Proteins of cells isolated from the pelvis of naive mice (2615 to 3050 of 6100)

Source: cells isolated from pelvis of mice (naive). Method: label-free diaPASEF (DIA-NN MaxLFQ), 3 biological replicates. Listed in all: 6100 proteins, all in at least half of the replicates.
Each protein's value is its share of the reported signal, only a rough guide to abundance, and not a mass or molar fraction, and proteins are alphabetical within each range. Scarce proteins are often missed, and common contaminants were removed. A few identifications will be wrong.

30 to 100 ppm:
Gene	Description
Abca13	ATP-binding cassette sub-family A member 13
Abcd3	ATP-binding cassette sub-family D member 3
Abcf2	ATP-binding cassette sub-family F member 2
Abcg2	Broad substrate specificity ATP-binding cassette transporter ABCG2
Abhd12	Lysophosphatidylserine lipase ABHD12
Acan	Aggrecan core protein
Aco1	Cytoplasmic aconitate hydratase
Acp4	Testicular acid phosphatase
Acp6	Lysophosphatidic acid phosphatase type 6
Agk	Acylglycerol kinase, mitochondrial
Ahctf1	Protein ELYS
Aimp2	Aminoacyl tRNA synthase complex-interacting multifunctional protein 2
Akr1b8	Aldose reductase-related protein 2
Akt1	RAC-alpha serine/threonine-protein kinase
Aldh16a1	Aldehyde dehydrogenase family 16 member A1
Aldh1b1	Aldehyde dehydrogenase X, mitochondrial
Amdhd2	N-acetylglucosamine-6-phosphate deacetylase
Ampd3	AMP deaminase 3
Ankrd11	Ankyrin repeat domain-containing protein 11
Anxa8	Annexin A8
Aoah	Acyloxyacyl hydrolase
Ap1s2	AP-1 complex subunit sigma-2
Ap3d1	AP-3 complex subunit delta-1
Apoc1	Apolipoprotein C-I
Arfgef2	Brefeldin A-inhibited guanine nucleotide-exchange protein 2
Arhgap15	Rho GTPase-activating protein 15
Arhgap30	Rho GTPase-activating protein 30
Arhgap35	Rho GTPase-activating protein 35
Arhgef7	Rho guanine nucleotide exchange factor 7
Arl11	ADP-ribosylation factor-like protein 11
Armc1	Armadillo repeat-containing protein 1
Arr3	Arrestin-C
Ash2l	Set1/Ash2 histone methyltransferase complex subunit ASH2
Asph	Aspartyl/asparaginyl beta-hydroxylase
Atp2b1	Plasma membrane calcium-transporting ATPase 1
Atp2b4	Plasma membrane calcium-transporting ATPase 4
Atp6ap2	Renin receptor
Atp6v1b1	V-type proton ATPase subunit B, kidney isoform
Bacc1	BPTF-associated chromatin complex component 1
Bag2	BAG family molecular chaperone regulator 2
Baz1a	Bromodomain adjacent to zinc finger domain protein 1A
Bbox1	Gamma-butyrobetaine dioxygenase
Bcl10	B-cell lymphoma/leukemia 10
Bcl2l13	Bcl-2-like protein 13
Bop1	Ribosome biogenesis protein BOP1
Brd7	Bromodomain-containing protein 7
Bsdc1	BSD domain-containing protein 1
Bud23	18S rRNA (guanine-N(7))-methyltransferase
Bzw2	eIF5-mimic protein 1
C7	Complement component C7
Cc2d1b	Coiled-coil and C2 domain-containing protein 1B
Ccdc82	Coiled-coil domain-containing protein 82
Ccdc9	Coiled-coil domain-containing protein 9
Ccnb1	G2/mitotic-specific cyclin-B1
Ccny	Cyclin-Y
Ccz1	Vacuolar fusion protein CCZ1 homolog
Cd1d1/Cd1d2	Antigen-presenting glycoprotein CD1d1
Cd37	Leukocyte antigen CD37
Cd38	ADP-ribosyl cyclase/cyclic ADP-ribose hydrolase 1
Cd82	CD82 antigen
Cdc26	Anaphase-promoting complex subunit CDC26
Cdca3	Cell division cycle-associated protein 3
Cdh2	Cadherin-2
Cdk4	Cyclin-dependent kinase 4
Cdk5rap3	CDK5 regulatory subunit-associated protein 3
Cdk6	Cyclin-dependent kinase 6
Cemip2	Cell surface hyaluronidase
Cenpe	Centromere-associated protein E
Cetn2	Centrin-2
Cfp	Properdin
Ciao1	Probable cytosolic iron-sulfur protein assembly protein CIAO1
Clec10a	C-type lectin domain family 10 member A
Clpp	ATP-dependent Clp protease proteolytic subunit, mitochondrial
Cltb	Clathrin light chain B
Cmc1	COX assembly mitochondrial protein homolog
Cnot11	CCR4-NOT transcription complex subunit 11
Cntn6	Contactin-6
Col11a2	Collagen alpha-2(XI) chain
Col2a1	Collagen alpha-1(II) chain
Col6a2	Collagen alpha-2(VI) chain
Commd2	COMM domain-containing protein 2
Comp	Cartilage oligomeric matrix protein
Copg1	Coatomer subunit gamma-1
Cops5	COP9 signalosome complex subunit 5
Cops8	COP9 signalosome complex subunit 8
Coq8a	Atypical kinase COQ8A, mitochondrial
Crat	Carnitine O-acetyltransferase
Crip2	Cysteine-rich protein 2
Cst3	Cystatin-C
Cstf2/Cstf2t	Cleavage stimulation factor subunit 2
Ctdspl2	CTD small phosphatase-like protein 2
Cul1	Cullin-1
Cul3	Cullin-3
Cul4a	Cullin-4A
Cwc27	Spliceosome-associated protein CWC27 homolog
Cwf19l1	CWF19-like protein 1
Dbt	Lipoamide acyltransferase component of branched-chain alpha-keto acid dehydrogenase complex, mitochondrial
Dctn6	Dynactin subunit 6
Ddx19a	ATP-dependent RNA helicase DDX19A
Ddx3y/Ddx3x	ATP-dependent RNA helicase DDX3Y
Dhrs13	Dehydrogenase/reductase SDR family member 13
Dido1	Death-inducer obliterator 1
Dnaja3	DnaJ homolog subfamily A member 3, mitochondrial
Dnajb6	DnaJ homolog subfamily B member 6
Dnajc17	DnaJ homolog subfamily C member 17
Dnph1	5-hydroxymethyl-dUMP N-hydrolase
Dock11	Dedicator of cytokinesis protein 11
Dok1	Docking protein 1
Dpcd	Protein DPCD
Dpep1	Dipeptidase 1
Dpysl3	Dihydropyrimidinase-related protein 3
Dynlrb1	Dynein light chain roadblock-type 1
Ecpas	Proteasome adapter and scaffold protein ECM29
Ehd3	EH domain-containing protein 3
Ehmt2	Histone-lysine N-methyltransferase EHMT2
Eif2b1	Translation initiation factor eIF2B subunit alpha
Eipr1	EARP and GARP complex-interacting protein 1
Emc1	ER membrane protein complex subunit 1
Emc4	ER membrane protein complex subunit 4
Eml3	Echinoderm microtubule-associated protein-like 3
Ephx1	Epoxide hydrolase 1
Ercc6l	DNA excision repair protein ERCC-6-like
Esyt2	Extended synaptotagmin-2
Etv6	Transcription factor ETV6
Exoc5	Exocyst complex component 5
Exoc6b	Exocyst complex component 6B
Exoc8	Exocyst complex component 8
Exosc10	Exosome complex component 10
Faf2	FAS-associated factor 2
Fahd1	Oxaloacetate tautomerase FAHD1, mitochondrial
Fam32a	Protein FAM32A
Fbxo30	F-box only protein 30
Fcrla	Fc receptor-like A
Fdxr	NADPH:adrenodoxin oxidoreductase, mitochondrial
Fhl3	Four and a half LIM domains protein 3
Fip1l1	Pre-mRNA 3'-end-processing factor FIP1
Fkbp5	Peptidyl-prolyl cis-trans isomerase FKBP5
Fnta	Protein farnesyltransferase/geranylgeranyltransferase type-1 subunit alpha
Frmd5	FERM domain-containing protein 5
Fryl	FRY-like transcription coactivator
Fxr1	RNA-binding protein FXR1
Galk2	N-acetylgalactosamine kinase
Gapvd1	GTPase-activating protein and VPS9 domain-containing protein 1
Gatm	Glycine amidinotransferase, mitochondrial
Gba1	Lysosomal acid glucosylceramidase
Gga1	ADP-ribosylation factor-binding protein GGA1
Ggt7	Glutathione hydrolase 7
Gins4	DNA replication complex GINS protein SLD5
Glmp	Glycosylated lysosomal membrane protein
Glul	Glutamine synthetase
Gmip	GEM-interacting protein
Gmppb	Mannose-1-phosphate guanylyltransferase catalytic subunit beta
Gnpda1	Glucosamine-6-phosphate deaminase 1
Golga2	Golgin subfamily A member 2
Golim4	Golgi integral membrane protein 4
Golm1	Golgi membrane protein 1
Grhl2	Grainyhead-like protein 2 homolog
Gripap1	GRIP1-associated protein 1
Gsdme	Gasdermin-E
Gtf2f1	General transcription factor IIF subunit 1
H2-Eb1	H-2 class II histocompatibility antigen, E-B beta chain
H6pd	GDH/6PGL endoplasmic bifunctional protein
Hbq1b	Globin d1
Hdac4	Histone deacetylase 4
Hdhd2	Haloacid dehalogenase-like hydrolase domain-containing protein 2
Hectd1	E3 ubiquitin-protein ligase HECTD1
Hells	Lymphocyte-specific helicase
Hgh1	Protein HGH1 homolog
Hm13	Signal peptide peptidase
Hnmt	Histamine N-methyltransferase
Hnrnpll	Heterogeneous nuclear ribonucleoprotein L-like
Hsd17b12	Very-long-chain 3-oxoacyl-CoA reductase
Hspa14	Heat shock 70 kDa protein 14
Hspa4l	Heat shock 70 kDa protein 4L
Hspbp1	Hsp70-binding protein 1
Htatip2	Protein HTATIP2
Htatsf1	17S U2 SnRNP complex component HTATSF1
Htra3	Serine protease HTRA3
Iah1	Isoamyl acetate-hydrolyzing esterase 1 homolog
Idi1	Isopentenyl-diphosphate Delta-isomerase 1
Ifnar2	Interferon alpha/beta receptor 2
Ift57	Intraflagellar transport protein 57 homolog
Igf2r	Cation-independent mannose-6-phosphate receptor
Ints1	Integrator complex subunit 1
Ints3	Integrator complex subunit 3
Ints6	Integrator complex subunit 6
Iqsec1	IQ motif and SEC7 domain-containing protein 1
Irf3	Interferon regulatory factor 3
Ist1	IST1 homolog
Isy1	Pre-mRNA-splicing factor ISY1 homolog
Iws1	Protein IWS1 homolog
Kcnab2	Voltage-gated potassium channel subunit beta-2
Kiaa0513	Uncharacterized protein KIAA0513
Kif11	Kinesin-like protein KIF11
Kif22	Kinesin-like protein KIF22
Kpna4	Importin subunit alpha-3
Lactb2	Endoribonuclease LACTB2
Lancl2	LanC-like protein 2
Larp4b	La-related protein 4B
Larp7	La-related protein 7
Lcmt1	Leucine carboxyl methyltransferase 1
Lgals3bp	Galectin-3-binding protein
Lig3	DNA ligase 3
Lmo7	LIM domain only 7
Lnpk	Endoplasmic reticulum junction formation protein lunapark
Lpcat1	Lysophosphatidylcholine acyltransferase 1
Lsm2	U6 snRNA-associated Sm-like protein LSm2
Lyar	Cell growth-regulating nucleolar protein
Mafg	Transcription factor MafG
Magt1	Dolichyl-diphosphooligosaccharide--protein glycosyltransferase subunit MAGT1
Manba	Beta-mannosidase
Map6	Microtubule-associated protein 6
Marf1	Meiosis regulator and mRNA stability factor 1
Max	Protein max
Mcrip1	Mapk-regulated corepressor-interacting protein 1
Med8	Mediator of RNA polymerase II transcription subunit 8
Metap1	Methionine aminopeptidase 1
Mfap1a/Mfap1b	Microfibrillar-associated protein 1A
Mia3	Transport and Golgi organization protein 1 homolog
Morc3	MORC family CW-type zinc finger protein 3
Mrpl46	Large ribosomal subunit protein mL46
Mrpl58	Large ribosomal subunit protein mL62
Mrps23	Small ribosomal subunit protein mS23
Mrps31	Small ribosomal subunit protein mS31
Mrps6	Small ribosomal subunit protein bS6m
Ms4a1	B-lymphocyte antigen CD20
Mvp	Major vault protein
Mybpc1	Myosin-binding protein C, slow-type
Myl9	Myosin regulatory light polypeptide 9
Myo1c	Unconventional myosin-Ic
Myo9b	Unconventional myosin-IXb
N4bp2l2	NEDD4-binding protein 2-like 2
Naa10	N-alpha-acetyltransferase 10
Naa50	N-alpha-acetyltransferase 50
Nadsyn1	Glutamine-dependent NAD(+) synthetase
Nagpa	N-acetylglucosamine-1-phosphodiester alpha-N-acetylglucosaminidase
Naxd	ATP-dependent (S)-NAD(P)H-hydrate dehydratase
Ncbp1	Nuclear cap-binding protein subunit 1
Nck1	SH2/SH3 adapter protein Nck1
Nckap1l	Nck-associated protein 1-like
Ncor1	Nuclear receptor corepressor 1
Ndufa8	NADH dehydrogenase [ubiquinone] 1 alpha subcomplex subunit 8
Ndufb3	NADH dehydrogenase [ubiquinone] 1 beta subcomplex subunit 3
Ndufb9	NADH dehydrogenase [ubiquinone] 1 beta subcomplex subunit 9
Nelfb	Negative elongation factor B
Nelfe	Negative elongation factor E
Nenf	Neudesin
Nhlrc2	NHL repeat-containing protein 2
Nipbl	Nipped-B-like protein
Nme3	Nucleoside diphosphate kinase 3
Npc1	NPC intracellular cholesterol transporter 1
Npr1	Atrial natriuretic peptide receptor 1
Npr3	Atrial natriuretic peptide receptor 3
Nr3c1	Glucocorticoid receptor
Nrbp1	Nuclear receptor-binding protein
Nrm	Nurim
Nudcd1	NudC domain-containing protein 1
Nudcd2	NudC domain-containing protein 2
Nudt4	Diphosphoinositol polyphosphate phosphohydrolase 2
Nup107	Nuclear pore complex protein Nup107
Nup160	Nuclear pore complex protein Nup160
Nup54	Nuclear pore complex protein Nup54
Nup88	Nuclear pore complex protein Nup88
Nxf1	Nuclear RNA export factor 1
Opa3	Optic atrophy 3 protein homolog
Optn	Optineurin
Oxr1	Oxidation resistance protein 1
P2rx4	P2X purinoceptor 4
Pacs1	Phosphofurin acidic cluster sorting protein 1
Pak3	Serine/threonine-protein kinase PAK 3
Papola	Poly(A) polymerase alpha
Pbxip1	Pre-B-cell leukemia transcription factor-interacting protein 1
Pcf11	Pre-mRNA cleavage complex 2 protein Pcf11
Pclaf	PCNA-associated factor
Pcyox1	Prenylcysteine oxidase 1
Pdcl3	Phosducin-like protein 3
Pdk3	[Pyruvate dehydrogenase (acetyl-transferring)] kinase isozyme 3, mitochondrial
Pdlim2	PDZ and LIM domain protein 2
Pdpk1	3-phosphoinositide-dependent protein kinase 1
Pdxdc1	Pyridoxal-dependent decarboxylase domain-containing protein 1
Pdxk	Pyridoxal kinase
Pex14	Peroxisomal membrane protein PEX14
Phkb	Phosphorylase b kinase regulatory subunit beta
Pi16	Peptidase inhibitor 16
Pitpnb	Phosphatidylinositol transfer protein beta isoform
Plaat3	Phospholipase A and acyltransferase 3
Plekhf2	Pleckstrin homology domain-containing family F member 2
Plod3	Multifunctional procollagen lysine hydroxylase and glycosyltransferase LH3
Pmpcb	Mitochondrial-processing peptidase subunit beta
Pmvk	Phosphomevalonate kinase
Pnpt1	Polyribonucleotide nucleotidyltransferase 1, mitochondrial
Pola1	DNA polymerase alpha catalytic subunit
Pola2	DNA polymerase alpha subunit B
Pon2	Serum paraoxonase/arylesterase 2
Ppa2	Inorganic pyrophosphatase 2, mitochondrial
Ppm1f	Protein phosphatase 1F
Ppp1r10	Serine/threonine-protein phosphatase 1 regulatory subunit 10
Ppp1r2	Protein phosphatase inhibitor 2
Ppp2r5c	Serine/threonine-protein phosphatase 2A 56 kDa regulatory subunit gamma isoform
Ppp4r1	Serine/threonine-protein phosphatase 4 regulatory subunit 1
Preb	Guanine nucleotide-exchange factor SEC12
Prg4	Proteoglycan 4
Prkd2	Serine/threonine-protein kinase D2
Prkdc	DNA-dependent protein kinase catalytic subunit
Prmt1	Protein arginine N-methyltransferase 1
Prrc1	Protein PRRC1
Prxl2b	Prostamide/prostaglandin F synthase
Psd2	PH and SEC7 domain-containing protein 2
Psmb5	Proteasome subunit beta type-5
Psme3ip1	PSME3-interacting protein
Ptgs1	Prostaglandin G/H synthase 1
Ptpn1	Tyrosine-protein phosphatase non-receptor type 1
Ptpn12	Tyrosine-protein phosphatase non-receptor type 12
Ptpn7	Tyrosine-protein phosphatase non-receptor type 7
Pum3	Pumilio homolog 3
Pura	Transcriptional activator protein Pur-alpha
Rab31	Ras-related protein Rab-31
Rabep2	Rab GTPase-binding effector protein 2
Rad50	DNA repair protein RAD50
Rae1	mRNA export factor
Ranbp10	Ran-binding protein 10
Rap1gds1	Rap1 GTPase-GDP dissociation stimulator 1
Rap2b	Ras-related protein Rap-2b
Rap2c	Ras-related protein Rap-2c
Rasgrp4	RAS guanyl-releasing protein 4
Rassf2	Ras association domain-containing protein 2
Rbm12	RNA-binding protein 12
Rbm15	RNA-binding protein 15
Rbm27	RNA-binding protein 27
Rbm7	RNA-binding protein 7
Rfc1	Replication factor C subunit 1
Rfc5	Replication factor C subunit 5
Rflnb	Refilin-B
Rhot1	Mitochondrial Rho GTPase 1
Ric8b	Chaperone Ric-8B
Rida	2-iminobutanoate/2-iminopropanoate deaminase
Rigi	Antiviral innate immune response receptor RIG-I
Rin3	Ras and Rab interactor 3
Rmdn3	Regulator of microtubule dynamics protein 3
Rnaseh2b	Ribonuclease H2 subunit B
Rnf126	E3 ubiquitin-protein ligase RNF126
Rnf20	E3 ubiquitin-protein ligase BRE1A
Rock2	Rho-associated protein kinase 2
Rragd/Rragc	Ras-related GTP-binding protein D
Rsad2	S-adenosylmethionine-dependent nucleotide dehydratase RSAD2
Rufy1	RUN and FYVE domain-containing protein 1
Safb2	Scaffold attachment factor B2
Samd9l	Sterile alpha motif domain-containing protein 9-like
Scamp3	Secretory carrier-associated membrane protein 3
Scfd1	Sec1 family domain-containing protein 1
Scpep1	Retinoid-inducible serine carboxypeptidase
Scrn2	Secernin-2
Sec23ip	SEC23-interacting protein
Sec24c	Sec24-related gene family, member C (S. cerevisiae)
Sec63	Translocation protein SEC63 homolog
Sema4a	Semaphorin-4A
Sephs2	Selenide, water dikinase 2
Septin1	Septin-1
Septin5	Septin-5
Serpina1d	Alpha-1-antitrypsin 1-4
Serpina3m	Serine protease inhibitor A3M
Sf3a2	Splicing factor 3A subunit 2
Sgsm1	Small G protein signaling modulator 1
Sirt2	NAD-dependent protein deacetylase sirtuin-2
Slc1a5	Neutral amino acid transporter B(0)
Slc25a1	Tricarboxylate transport protein, mitochondrial
Slc27a4	Long-chain fatty acid transport protein 4
Slc38a5	Sodium-coupled neutral amino acid transporter 5
Slc43a1	Large neutral amino acids transporter small subunit 3
Slc66a2	Solute carrier family 66 member 2
Slpi	Antileukoproteinase
Sltm	SAFB-like transcription modulator
Smarcd2	SWI/SNF-related matrix-associated actin-dependent regulator of chromatin subfamily D member 2
Smndc1	Survival of motor neuron-related-splicing factor 30
Smpdl3a	Cyclic GMP-AMP phosphodiesterase SMPDL3A
Snrpd1	Small nuclear ribonucleoprotein Sm D1
Snx27	Sorting nexin-27
Sparc	SPARC
Srp14	Signal recognition particle 14 kDa protein
Srp72	Signal recognition particle subunit SRP72
Srprb	Signal recognition particle receptor subunit beta
Stk24	Serine/threonine-protein kinase 24
Stoml2	Stomatin-like protein 2, mitochondrial
Strn3	Striatin-3
Stxbp5	Syntaxin-binding protein 5
Surf4	Surfeit locus protein 4
Surf6	Surfeit locus protein 6
Synrg	Synergin gamma
Tapt1	Transmembrane anterior posterior transformation protein 1
Tars1	Threonine--tRNA ligase 1, cytoplasmic
Tbc1d10b	TBC1 domain family member 10B
Tbc1d15	TBC1 domain family member 15
Tbc1d5	TBC1 domain family member 5
Tbcel	Tubulin-specific chaperone cofactor E-like protein
Themis2	Protein THEMIS2
Thumpd3	tRNA (guanine(6)-N(2))-methyltransferase THUMP3
Thyn1	Thymocyte nuclear protein 1
Timm10	Mitochondrial import inner membrane translocase subunit Tim10
Tm9sf2	Transmembrane 9 superfamily member 2
Tm9sf3	Transmembrane 9 superfamily member 3
Tmem109	Voltage-gated monoatomic cation channel TMEM109
Tmod1	Tropomodulin-1
Tnip2	TNFAIP3-interacting protein 2
Tnni1	Troponin I, slow skeletal muscle
Tnnt1	Troponin T, slow skeletal muscle
Tomm5	Mitochondrial import receptor subunit TOM5 homolog
Tp53bp1	TP53-binding protein 1
Trappc8	Trafficking protein particle complex 8
Tsg101	Tumor susceptibility gene 101 protein
Tssc4	U5 small nuclear ribonucleoprotein TSSC4
Ttyh3	Protein tweety homolog 3
Tuba8	Tubulin alpha-8 chain
Txlna	Alpha-taxilin
Txndc9	Thioredoxin domain-containing protein 9
Ubqln4	Ubiquilin-4
Ubr7	Putative E3 ubiquitin-protein ligase UBR7
Uqcr11	Cytochrome b-c1 complex subunit 10
Usp24	Ubiquitin carboxyl-terminal hydrolase 24
Usp25	Ubiquitin carboxyl-terminal hydrolase 25
Vbp1	Prefoldin subunit 3
Vcpip1	Deubiquitinating protein VCPIP1
Vipas39	Spermatogenesis-defective protein 39 homolog
Vrk3	Serine/threonine-protein kinase VRK3
Wapl	Wings apart-like protein homolog
Wasl	Actin nucleation-promoting factor WASL
Wdr26	WD repeat-containing protein 26
Wdr37	WD repeat-containing protein 37
Wdr5	WD repeat-containing protein 5
Wdr82	WD repeat-containing protein 82
Xrcc1	DNA repair protein XRCC1
Zc3h11a	Zinc finger CCCH domain-containing protein 11A
Zcchc8	Zinc finger CCHC domain-containing protein 8
Zfand6	AN1-type zinc finger protein 6
Zfp292	Zinc finger protein 292
Zmynd8	Zinc finger, MYND-type-containing 8
Zzef1	Zinc finger ZZ-type and EF-hand domain-containing protein 1